**H/ACA ribonucleoprotein complex subunit CBF5 (CBF5), Candida albicans [O43101]**

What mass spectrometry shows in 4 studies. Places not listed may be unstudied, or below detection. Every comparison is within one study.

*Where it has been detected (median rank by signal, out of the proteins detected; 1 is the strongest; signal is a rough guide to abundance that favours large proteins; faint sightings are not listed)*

cultured cells  rank 400 of 3600 (3 studies, 150 to 570)
bone marrow-derived macrophages (Mus musculus with Candida albicans)  rank 1600 of 9300 (1 study)

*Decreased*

Candida albicans SC5314 cells | Lee medium vs YNB minimal medium | 2-fold (n=4)